## Spryd7 SPRY domain-containing protein 7 in Mus musculus

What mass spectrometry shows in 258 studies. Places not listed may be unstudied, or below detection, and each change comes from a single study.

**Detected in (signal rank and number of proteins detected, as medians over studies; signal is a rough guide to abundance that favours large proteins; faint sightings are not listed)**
* dentate gyrus	#1100 of 4700 (1 study)
* liver-recruited macrophages	#1100 of 4600 (1 study)
* mini-oocytes	#1800 of 6000 (1 study)
* cultured microglia	#2000 of 7000 (1 study)
* MIN6 cells	#2200 of 8300 (1 study)
* paw skin	#2000 of 6900 (2 studies)
* pancreatic islets	#1900 of 5900 (5 studies, 1400 to 3300)
* dorsal root ganglion	#2300 of 7900 (3 studies, 2200 to 2700)
* Neuro-2a cells	#2200 of 7200 (2 studies, 2000 to 2500)
* forebrain excitatory neurons	#1900 of 4700 (1 study)
* small intestine epithelium	#1900 of 4900 (1 study)
* neural progenitor cells	#2200 of 6300 (1 study)
* peritoneal macrophages	#2300 of 6800 (1 study)
* right atrium	#2200 of 5500 (2 studies, 2100 to 2200)
* alveolar macrophages	#1900 of 4000 (1 study)
* macrophages	#2300 of 5500 (2 studies, 2100 to 2500)
* N9 microglia	#2500 of 6300 (1 study)
* left atrium	#2300 of 5300 (2 studies, 2100 to 2400)
* jejunum	#2700 of 7600 (2 studies, 1800 to 3700)
* pancreatic cancer organoids	#2200 of 5100 (1 study)
* thoracic aorta	#2800 of 7900 (1 study)
* cortex	#2600 of 6700 (1 study)
* BV-2 cells	#2700 of 7100 (2 studies, 2600 to 2800)
* kidney glomerulus	#3000 of 8800 (1 study)
* gonadal white adipocytes	#2800 of 7600 (1 study)
* Paneth cells (Mus musculus with Salmonella enterica)	#2200 of 4600 (1 study)
* blastocyst	#2300 of 5200 (2 studies, 2300 to 2400)
* NSC-34 cells	#2600 of 6300 (1 study)
* full-grown oocytes	#2000 of 3800 (2 studies, 2000 to 2100)
* cortical neurons	#2800 of 6900 (3 studies, 2700 to 5000)
* Paneth cells	#2300 of 4600 (1 study)
* C2C12 myotubes	#2100 of 3600 (1 study)
* cortical thymic epithelial cells	#1900 of 2900 (1 study)
* MII oocytes	#2500 of 5200 (2 studies, 2300 to 2700)
* late 2-cell embryo	#2500 of 5200 (2 studies, 2400 to 2700)
* oocytes	#2100 of 3700 (3 studies, 1400 to 2700)
* hippocampus	#2700 of 5800 (17 studies, middle half 2600 to 3400)
* RAW264.7 cells	#2800 of 6200 (1 study)
* J774A.1 cells	#2800 of 5900 (1 study)
* immortalized bone marrow-derived macrophages	#2800 of 6300 (1 study)
* late 1-cell embryo	#2600 of 5200 (2 studies, 2600 to 2700)
* round spermatids	#2800 of 6100 (2 studies, 2700 to 2900)
* cerebellum	#2900 of 6600 (5 studies, 1700 to 3500)
* fibroblasts	#3200 of 7900 (1 study)
* ML-1 cells	#3100 of 7000 (1 study)
* bone marrow-derived macrophages	#2900 of 6300 (6 studies, 2300 to 4000)
* cerebral cortex	#3000 of 6500 (6 studies, 1900 to 4500)
* spinal cord neural stem cells	#2700 of 5400 (1 study)
* spinal cord stem cell cultures	#2600 of 4900 (1 study)
* IMG microglial cells	#3300 of 7700 (2 studies, 2500 to 4100)
* BMA3.1A7 cells	#2800 of 5500 (1 study)
* hypothalamus	#3100 of 6700 (4 studies, 2300 to 4100)
* gastric epithelial cells	#2500 of 4400 (1 study)
* thalamus	#3600 of 8800 (1 study)
* brown adipose tissue	#2900 of 5600 (6 studies, 2900 to 4300)
* hepatocytes	#3300 of 7100 (2 studies, 2700 to 3900)
* intestinal epithelial cells	#3400 of 7300 (1 study)
* cardiomyocytes	#3000 of 5800 (2 studies, 2800 to 3200)
* subcutaneous adipose tissue	#3700 of 8700 (1 study)
* subcutaneous white adipose tissue	#3300 of 6900 (2 studies, 2600 to 4000)
* intestine	#2900 of 5300 (2 studies, 1800 to 4000)
* GT1-7 cells	#2400 of 3700 (1 study)
* quadriceps muscle	#2800 of 4700 (2 studies, 2100 to 3400)
* spermatocytes	#3400 of 7000 (1 study)
* visceral adipose tissue	#3800 of 8700 (1 study)
* nucleus pulposus	#2600 of 4300 (1 study)
* brain endothelial cells	#3100 of 5800 (2 studies, 3000 to 3200)
* cardiac outflow tract	#3200 of 6200 (1 study)
* back skin	#2500 of 3600 (1 study)
* preosteoclasts	#3000 of 5600 (1 study)
* embryonic fibroblasts	#3400 of 6800 (10 studies, middle half 3200 to 4300)
* sublingual gland	#2600 of 3900 (1 study)
* liver sinusoidal endothelial cells	#3400 of 6500 (1 study)
* primary neurons	#4100 of 9200 (1 study)
* spinal cord macrophages	#3900 of 8400 (1 study)
* mIMCD3 cells	#3100 of 5500 (1 study)
* striatum	#3400 of 6500 (5 studies, 2000 to 6100)
* prefrontal cortex	#3300 of 6200 (3 studies, 1800 to 4000)
* microglia	#3300 of 6000 (8 studies, middle half 3100 to 3700)
* adipose tissue	#3500 of 6500 (1 study)
* cortical cultures (Mus musculus with Human alphaherpesvirus 1)	#2800 of 4100 (1 study)
* forebrain	#3800 of 7600 (1 study)
* liver	#3400 of 5900 (34 studies, middle half 2800 to 3800)
* cancer-associated fibroblasts	#3300 of 5500 (1 study)
* E0771 cells	#3400 of 6000 (1 study)
* glomerulus	#3500 of 6100 (3 studies, 2500 to 5100)
* retina	#3400 of 5900 (6 studies, 1900 to 4100)
* cortical neurons (Mus musculus with West Nile virus)	#3100 of 4800 (1 study)
* left ventricle	#3100 of 4800 (2 studies, 2900 to 3400)
* aorta	#3100 of 4800 (1 study)
* testis	#3700 of 6600 (6 studies, 410 to 5800)
* brain	#3700 of 6700 (17 studies, middle half 3300 to 3900)
* right ventricle	#3200 of 4900 (2 studies, 3000 to 3400)
* cortical astrocytes	#3700 of 6500 (1 study)
* nucleus accumbens	#3400 of 5400 (1 study)
* epididymal white adipose tissue	#3800 of 6700 (2 studies, 3700 to 3900)
* pancreas	#4100 of 7400 (2 studies, 3800 to 4300)
* heart	#3700 of 6000 (5 studies, 2800 to 4500)
* colon epithelial cells	#4000 of 7300 (2 studies, 2800 to 5300)
* astrocytes	#3900 of 6800 (2 studies, 2900 to 4900)
* pancreatic epithelial cells	#3500 of 5400 (1 study)
* tenocytes	#3800 of 6200 (1 study)
* B16-F10 cells	#4100 of 7400 (1 study)
* kidney	#3900 of 6600 (12 studies, middle half 3000 to 4300)
* small intestine	#3700 of 6000 (2 studies, 3200 to 4300)
* neuroblastoma tumor	#4400 of 8200 (2 studies, 3300 to 5500)
* sciatic nerve	#4000 of 6700 (4 studies, 3100 to 4500)
* immortalized macrophages	#3400 of 4900 (1 study)
* splenic red pulp macrophages	#3900 of 6400 (1 study)
* colon epithelium (Mus musculus with Citrobacter rodentium)	#3900 of 6300 (1 study)
* hippocampal neurons	#4300 of 7300 (2 studies, 3900 to 4800)
* CD8+ T cells	#4400 of 7100 (3 studies, 4300 to 4800)
* lung	#4800 of 8200 (6 studies, 3400 to 5500)
* kidney tubules	#4300 of 6600 (1 study)
* spermatogonia	#4500 of 7300 (1 study)
* stomach	#4700 of 7700 (3 studies, 3800 to 4900)
* cytotoxic T cells	#4200 of 6000 (1 study)
* C2C12 cells	#4600 of 7200 (1 study)
* glomeruli	#5400 of 9700 (1 study)
* hepatoma cells	#5100 of 8600 (1 study)
* Hepa 1-6 cells	#5200 of 7800 (1 study)
* colon	#5800 of 9400 (2 studies, 5600 to 5900)
* somites	#5200 of 7500 (1 study)
* mammary xenograft tumor (Homo sapiens with Mus musculus)	#5400 of 8100 (1 study)

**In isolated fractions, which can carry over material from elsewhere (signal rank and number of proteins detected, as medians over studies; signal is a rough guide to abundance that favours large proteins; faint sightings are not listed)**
* E0771 LM2 cells, plasma membrane	#750 of 3300 (1 study)
* mesothelial cells, membranes	#1000 of 6000 (1 study)
* small intestinal epithelial cells, membranes	#1700 of 6400 (1 study)

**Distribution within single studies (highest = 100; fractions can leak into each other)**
* left atrium 100, right atrium 91, right ventricle 25, left ventricle 23
* cultured microglia 100, BV-2 cells 52, microglia 48
* paw skin 100, dorsal root ganglion 94, dorsal spinal cord 46, sciatic nerve 33
* fractions of 4T1 cells: motile vesicles 100, blebbisomes 77, 2800 g pellet 72, large extracellular vesicles 58, down to small extracellular vesicles 33

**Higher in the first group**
* B cells purified from lymph nodes of adult C57BL/6 mice; anti-CD40 + IL-4 (40 h) vs naive: 1.8-fold (n=3)
* B cells purified from lymph nodes of adult C57BL/6 mice; anti-IgM + anti-CD40 + IL-4 (40 h) vs naive: 2.1-fold (n=3)
* B cells purified from lymph nodes of adult C57BL/6 mice; anti-IgM + IL-4 (40 h) vs naive: 2.1-fold (n=3)
* 20,000×g organelle pellet of bone marrow-derived macrophages from mice; Spg11 knockout vs wild type, both after LPS priming and intracellular LPS: 1.6-fold (n=4)
* primary CD4+ T cells from mice transduced with an empty vector; CD3/CD28 activation for 24 h vs non-stimulated, empty vector: 1.8-fold (n=4)
* primary CD4+ T cells from mice transduced with an empty vector; CD3/CD28 activation for 48 h vs non-stimulated, empty vector: 1.6-fold (n=4)
* immortalized mouse embryonic fibroblasts; Clpp knockout vs control, both with non-targeting siRNA: quantified only in CLPP KO (n=3)
* immortalized mouse embryonic fibroblasts; Lonp1 siRNA knockdown (48 h) vs non-targeting siRNA: quantified only in LONP1 KD (n=3)
* medium conditioned for 24 h by gonadal white adipose tissue adipocytes from high-fat-diet-fed mice; medium from Atg7 knockout adipocytes vs medium from wild type adipocytes, both on high-fat diet: 1.5-fold (n=4)
* immortalized adult-derived mouse microglial (IMG) cells; LPS (24 h) vs untreated, in wild type cells: 1.6-fold (n=3)
* immortalised bone marrow-derived macrophages (iBMDM) from mice, control sgRNA; LPS (6 h) vs untreated: 1.7-fold (n=4)
* immortalised bone marrow-derived macrophages (iBMDM) from mice, control sgRNA; LPS (12 h) vs untreated: 1.6-fold (n=4)
* mini-gut organoids grown from mouse Lgr5+ intestinal stem cells in Matrigel; differentiated enterocyte-like state (Wnt inhibition with IWP-2) vs crypt-like state (Wnt stimulation with CHIR99021): 1.6-fold (n=3)
* mini-gut organoids grown in Matrigel from mouse Lgr5+ intestinal stem cells; differentiated (Wnt inhibition, IWP-2) vs crypt-like (Wnt stimulation, CHIR99021): 1.6-fold (n=3)
* liver of C57BL/6J mice; 4 weeks vs 1 week of age: 1.8-fold (n=10)
* cultured primary mouse mast cells; IgE, IL-4 and IL-33 vs untreated: 1.7-fold (n=4)
* mouse embryonic fibroblast (MEF) cells; osmotic stress (sucrose 450 mosm/L, 24 h) vs control medium, both mock transfected: 1.9-fold (n=5)
* mouse embryonic fibroblast (MEF) cells; osmotic stress (sucrose 450 mosm/L, 24 h) vs control medium, both Bpgm knockdown: 1.6-fold (n=5)
* CD11b-positive microglia isolated from cerebrum of mice; APP NL-G-F knock-in vs wild type, 12 months old: 2.1-fold (n=3)
* oocyte-like cells (mini-oocytes) induced in culture from mouse embryonic stem cells vs fully grown oocytes collected from ovaries of mice; 4F mini-oocytes (day 21) vs in vivo fully grown oocytes: 1.6-fold (n=3)
* neocortex lysate of CD-1 mice; E15.5 vs E14: 1.8-fold (n=3)
* mouse RAW264.7 macrophage cell line; IFN-γ and LPS (24 h) vs untreated: 2.6-fold (n=3, technical repeats)
* RAW264.7-Dox-Cas9 mouse macrophage cells with Cas9 induced by doxycycline; LPS vs untreated, in ROSA control knockout cells: 1.6-fold (n=3)
* sorted male germ cells from mouse testis; zygotene vs leptotene spermatocytes: 2.6-fold (n=3)

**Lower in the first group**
* primary B cells from mouse lymph nodes, activated in culture; rapamycin vs no rapamycin, both with anti-IgM + anti-CD40 + IL-4: 1.9-fold (n=3)
* single pre-implantation mouse embryos; FOXO inhibitor vs none, both under mTOR inhibitor for 5 days: 1.8-fold (n=4)
* EpCAM+ colonic epithelial cells sorted from distal colon of C57BL/6 mice; CRM12 C. rodentium-attached cells (6 dpi) vs uninfected: 1.3-fold (n=3)
* hippocampus of 10-week-old male mice; CMTR1 conditional knockout (Emx1-Cre) vs wild type: 1.3-fold (n=4)
* superior mesenteric artery of 14-week-old mice; smooth muscle-specific LRP1 knockout vs wild type: quantified only in wild type (n=4)

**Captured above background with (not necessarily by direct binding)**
* streptavidin pull-downs of biotin-tetrazine clicked proteins from mouse DC2.4 dendritic cells; 10 µM sterculic acid vs vehicle, no LPS: 6-fold (n=3)
* streptavidin pull-downs of biotin-tetrazine clicked proteins from mouse DC2.4 dendritic cells; 10 µM sterculic acid vs vehicle, both after 100 ng/mL LPS for 24 h: 7.8-fold (n=3)
* acyl-biotin exchange pull-downs from immortalized mouse bone marrow-derived macrophages; hydroxylamine-treated vs no-hydroxylamine control, untreated cells: quantified only in untreated HA+ (n=3)
* acyl-biotin exchange pull-downs from immortalized mouse bone marrow-derived macrophages; hydroxylamine-treated vs no-hydroxylamine control, LPS-stimulated cells: quantified only in LPS HA+ (n=3)
* lysosome immunoprecipitates from liver of adult mice; LysoTag (L+) lysosome IP vs control (L-) IP: 51-fold (n=3)

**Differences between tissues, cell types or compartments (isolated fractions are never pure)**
* extracellular vesicles from mouse 4T1 breast cancer cells; MoVes vs small EVs: 3.4-fold higher (n=3)
* Mus musculus; dorsal spinal cord vs dorsal root ganglia: 2-fold lower (n=6)
* heart tissue of mice; left atrium vs left ventricle: 4.1-fold higher (n=3)
* heart tissue of mice; right atrium vs right ventricle: 3.7-fold higher (n=3)